## Probable coenzyme A transferase (PA5445), Pseudomonas aeruginosa [Q9HTC2]

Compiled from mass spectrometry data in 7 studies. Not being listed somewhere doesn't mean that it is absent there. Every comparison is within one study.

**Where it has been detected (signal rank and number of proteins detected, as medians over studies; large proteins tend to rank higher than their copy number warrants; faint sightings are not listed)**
intracellular in epithelial cells (Pseudomonas aeruginosa with Homo sapiens)  rank 670 of 4200 (1 study)
cultured cells (Pseudomonas aeruginosa with Pseudomonas phage WCHPA-P1)  rank 680 of 3400 (1 study)
cultured cells (Pseudomonas aeruginosa with Pseudomonas phage phiKZ)  rank 790 of 3000 (2 studies, 620 to 960)
cultured cells  rank 1100 of 2800 (5 studies, 250 to 2000)

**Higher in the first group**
Pseudomonas aeruginosa cultured in LB medium to early stationary phase; oxaborole-resistant mutant 5 vs wild type: 1.6-fold (n=4)
Pseudomonas aeruginosa cultured in LB medium to early stationary phase; oxaborole-resistant mutant 7 vs wild type: 1.6-fold (n=4)
Pseudomonas aeruginosa cultured in LB medium to early stationary phase; oxaborole-resistant mutant 10 vs wild type: 1.9-fold (n=4)
Pseudomonas aeruginosa cultured in LB medium to early stationary phase; oxaborole-resistant mutant 11 vs wild type: 2.3-fold (n=4)

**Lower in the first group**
Pseudomonas aeruginosa clinical isolate LESB58 grown in cation-adjusted Mueller-Hinton broth; hydrogen peroxide (2 h) vs untreated 2 h control: 1.5-fold (n=4)